**LOC107960610, Agglutinin domain-containing protein, Gossypium hirsutum**

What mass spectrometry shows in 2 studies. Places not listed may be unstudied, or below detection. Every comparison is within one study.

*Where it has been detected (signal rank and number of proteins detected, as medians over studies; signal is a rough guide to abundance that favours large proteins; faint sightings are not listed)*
• pollen, binucleate microspore stage | no. 570 of 4500 (1 study)
• pollen | no. 470 of 810 (1 study)
• mature pollen | no. 1700 of 4400 (1 study)
• anther | no. 1500 of 3100 (1 study)